# Regulatory factor X-associated protein (RFXAP), Homo sapiens

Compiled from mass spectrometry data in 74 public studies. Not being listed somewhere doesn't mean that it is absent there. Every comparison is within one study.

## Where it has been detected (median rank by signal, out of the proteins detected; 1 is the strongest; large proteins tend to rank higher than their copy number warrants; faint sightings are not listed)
• HMy2.C1R cells: #1900 of 7700 (1 study)
• SK-N-BE(2) cells: #2600 of 7600 (1 study)
• blood neutrophils: #2400 of 5000 (1 study)
• OCI-AML2 cells: #1800 of 2700 (1 study)
• mammary xenograft tumor (Homo sapiens with Mus musculus): #3300 of 8100 (1 study)
• Jurkat cells: #3400 of 7700 (3 studies, 2500 to 5300)
• K562 cells: #4000 of 7500 (4 studies, 3000 to 4700)
• MOLT-4 cells: #3600 of 6100 (1 study)
• Flp-In 293 cells: #4100 of 7700 (1 study)
• mobilized peripheral blood CD34+ cells: #4300 of 8300 (1 study)
• THP-1 cells: #3300 of 4800 (1 study)
• KYSE-270 cells: #4300 of 8300 (1 study)
• MV4-11 cells: #4500 of 8400 (2 studies, 2900 to 6000)
• HFFF-TERT fibroblasts (Homo sapiens with Human betaherpesvirus 5): #4300 of 7800 (1 study)
• cultured breast cell line: #4100 of 6900 (1 study)
• OPM-2 cells: #4600 of 8100 (1 study)
• A375 cells: #4400 of 7400 (2 studies, 3100 to 5600)
• CD34+ hematopoietic stem/progenitor cells: #4300 of 7000 (1 study)
• HEK293T cells: #5200 of 9600 (3 studies, 2200 to 7000)
• leukemic stem/progenitor cells: #4700 of 7800 (1 study)
• RC-K8 cells: #4800 of 7800 (1 study)
• HAP1 cells: #4700 of 7400 (2 studies, 4500 to 4800)
• K029A cells: #4500 of 6600 (1 study)
• peripheral blood mononuclear cells: #4600 of 6600 (1 study)
• LP-1 cells: #5200 of 8100 (1 study)
• NALM-6 cells: #5300 of 8100 (1 study)
• T-ALL cells: #5100 of 7500 (1 study)
• COR-L24 cells: #5500 of 8500 (1 study)
• LNCaP cells: #5900 of 8800 (1 study)
• SH-SY5Y cells: #6100 of 9500 (2 studies, 6000 to 6200)
• NCI-H929 cells: #5800 of 8500 (1 study)
• lymphoma cell lines: #6100 of 9100 (1 study)
• embryonic stem cells: #6100 of 9000 (3 studies, 4100 to 6200)
• foreskin fibroblasts: #6100 of 9000 (1 study)
• embryoid bodies: #6200 of 9000 (1 study)
• HEK293 cells: #6400 of 9300 (2 studies, 5200 to 7600)
• 1321N1 cells: #7400 of 11000 (1 study)
• iPSC-derived cardiomyocytes: #7500 of 11000 (1 study)

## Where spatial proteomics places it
• nucleus: NCI-H1568 cells, NCI-H1975 cells, NCI-H2009 cells, NCI-H727 cells, Flp-In 293 cells, HEK293 cells
• nucleosol: HCC827 cells

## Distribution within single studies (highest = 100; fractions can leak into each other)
• haematopoietic and lymphoid cancer cell lines 100, autonomic ganglia cancer cell lines 40, bone cancer cell lines 39, endometrium cancer cell lines 37, down to thyroid cancer cells 12
• LCC2 cells 100, BT-549 cells 78, HCC1569 cells 71, HCC70 cells 66, down to HCC1954 cells 48
• HCC1599 cells 100, MDA-MB-453 cells 99, HCC2157 cells 89, BT-549 cells 85, down to MDA-MB-231 cells 45
• KYSE-270 cells 100, COR-L24 cells 50, SU.86.86 cells 38, TT cells 21
• fractions of neural stem cells: nucleus 100, whole 29, cytosol 23

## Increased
• NDUFA8 knockout vs wild type, in human HEK293T cells: 1.6x (n=3)
• iPSC 201B7 vs parental dermal fibroblasts, in human induced pluripotent stem cells 201B7 vs human dermal fibroblasts HDF1388 in culture: 10x (n=3)
• STARD7 shRNA knockdown vs control shRNA, in human MCF7 breast cancer cells: 1.6x (n=3)
• tamoxifen-resistant (TAMR) cells with 4-hydroxytamoxifen vs parental cells in normal medium, in human MCF7 breast cancer cells: 1.5x (n=3)
• day 120 vs day 40 in hSYN1::dTomato+ neurons, in hSYN1::dTomato-positive cells FACS-sorted from telencephalic organoids grown from human H9 dual reporter stem cells: 1.4x (n=3)
• 500 nM brequinar (7 days) vs DMSO, in human PaTu-8902 pancreatic cancer cells: 1.4x (n=3)
• 5 uM brequinar (7 days) vs DMSO, in human PaTu-8902 pancreatic cancer cells: 1.4x (n=3)

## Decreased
• CR-1-31-B (10 nM, 36 h) vs DMSO, in human A375 melanoma cells: quantified only in A375 DMSO (n=4)
• EBV infection (2 days) vs uninfected, in primary B cells isolated from human peripheral blood and cultured: 1.4x (n=3)
• EBV infection (4 days) vs uninfected, in primary B cells isolated from human peripheral blood and cultured: 1.7x (n=3)
• EBV infection (7 days) vs uninfected, in primary B cells isolated from human peripheral blood and cultured: 1.5x (n=3)
• EBV infection (14 days) vs uninfected, in primary B cells isolated from human peripheral blood and cultured: 1.7x (n=3)
• EBV infection (28 days) vs uninfected, in primary B cells isolated from human peripheral blood and cultured: 1.8x (n=3)
• orthochromatic stage vs polychromatophilic stage, in FACS-sorted erythroid cells from in vitro differentiation of human CD34+ hematopoietic stem and progenitor cells: 1.8x (n=4)
• MG132 vs DMSO in complete medium, in human HEK293T cells: 1.6x (n=4)
• MG132 vs DMSO in cysteine-free medium, in human HEK293T cells: 1.8x (n=4)
• 14 days on 2D polystyrene vs day 0, in CD34-positive hematopoietic stem cells from mobilized peripheral blood of healthy donors, expanded in vitro: 1.7x (n=4)
• 10 µM DUBTAC A1 (48 h) vs DMSO, in human Huh7 cells: 2.1x (n=3)
• Ngn2-induced neurons (18 days) vs hiPSCs, in human hiPSC-derived Ngn2-induced neurons vs human hiPSCs: 4.4x (n=2)
• day 3 of neuronal differentiation vs undifferentiated iPSCs, in human KOLF2.1J iPSCs differentiated into neurons in culture: 1.6x (n=5)
• day 7 of neuronal differentiation vs undifferentiated iPSCs, in human KOLF2.1J iPSCs differentiated into neurons in culture: 1.8x (n=5)
• day 10 of neuronal differentiation vs undifferentiated iPSCs, in human KOLF2.1J iPSCs differentiated into neurons in culture: 1.6x (n=5)
• day 14 of neuronal differentiation vs undifferentiated iPSCs, in human KOLF2.1J iPSCs differentiated into neurons in culture: 2x (n=5); this study has 2 more such comparisons
• day 7 of differentiation vs day 0 iPSCs, in human Ff-I01 iPSCs differentiated into hepatocyte-like cells in 2D culture: 2.4x (n=3)
• day 9 of differentiation vs day 0 iPSCs, in human Ff-I01 iPSCs differentiated into hepatocyte-like cells in 2D culture: 1.9x (n=3)
• day 11 of differentiation vs day 0 iPSCs, in human Ff-I01 iPSCs differentiated into hepatocyte-like cells in 2D culture: 2.7x (n=3)
• day 13 of differentiation vs day 0 iPSCs, in human Ff-I01 iPSCs differentiated into hepatocyte-like cells in 2D culture: 2.9x (n=3)
• day 21 of differentiation vs day 0 iPSCs, in human Ff-I01 iPSCs differentiated into hepatocyte-like cells in 2D culture: 5.4x (n=3)
• CDS2 knockout vs control sgRNA, in human K562 leukemia cells: 2.8x (n=4)
• 10 nM R1881 vs ethanol vehicle, in human LNCaP cells grown in charcoal-stripped serum medium: 1.7x (n=3)
• dexamethasone plus spironolactone 10 µM vs solvent control, in human MM1.S multiple myeloma cells: 1.6x (n=4)
• JWJ-01-306 (5 days) vs DMSO, in human pancreatic ductal adenocarcinoma cells: 1.7x (n=3)
• day 18 vs day 0 of neuronal induction, 2D culture, in human ReNcell neural stem cells differentiated into neurons: 1.4x (n=2)
• day 18 vs day 0 of neuronal induction, 3D culture, in human ReNcell neural stem cells differentiated into neurons: 1.7x (n=2)
• day 90 vs day 60, in intact dorsal forebrain-enriched telencephalic organoids grown from human H9 embryonic stem cells: 1.4x (n=3)
• etoposide-resistant WERI-ETOR vs parental WERI-RB1, in human WERI-RB1 retinoblastoma cells: 1.6x (n=5)

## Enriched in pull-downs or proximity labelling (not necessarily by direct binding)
• PLPBP co-immunoprecipitation vs control IgG, in co-immunoprecipitations from human HEK293 cells: quantified only in PLPBP IP (n=4)
• PSMA4-BirA* pull-down vs BirA* alone, in streptavidin pull-downs from human HEK293T (Flp-In T-REx 293) cells with tetracycline-induced expression of the biotin ligase BirA*, grown with biotin: 2.7x (n=4)
• FLAG-RFX7 pull-down vs empty FLAG vector pull-down, in anti-FLAG pull-downs from transiently transfected human HEK293tsa cells: quantified only in FLAG-RFX7 (n=4)
• anti-PCGF6 pull-down vs rabbit IgG, DMSO-treated cells, in RIME pull-downs from human OCI-Ly7 lymphoma cells: quantified only in PCGF6 DMSO (n=4)
• wild-type PDCD4 promoter probe vs X-box deletion mutant probe, in DNA affinity pull-downs from nuclear extracts of human U2OS cells treated with Nutlin-3a, using the PDCD4 promoter probe: 23x (n=4)

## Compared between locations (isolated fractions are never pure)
• nucleus vs cytosol, resting cells, in Homo sapiens CD4+ T cells: 7.9x higher (n=3)
• nucleus vs whole cell input, in human neural stem cells: 3.3x higher (n=4)
• nucleus vs cytosol, in human neural stem cells: 4.3x higher (n=4)

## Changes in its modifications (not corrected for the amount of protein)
• S132 phosphorylation (O00287): vvDD-IL2 vaccinia virus infection vs mock, in human PANC-1 pancreatic carcinoma cells: 1.8x higher (n=4)
• S202 phosphorylation (O00287): 10% serum (10 min) vs untreated, in human HaCaT cells: 3.7x higher (n=4)
• S202 phosphorylation (O00287): kinase-dead DYRK1A(K188R)-SFB vs wild-type DYRK1A-SFB overexpression, in human RPE-1 retinal pigment epithelial cells: 1.9x higher (n=4)
• S216 phosphorylation (O00287): 30 min anti-IgM stimulation vs unstimulated, both with DMSO solvent, in human BL-2 Burkitt lymphoma cells: 1.7x higher (n=2)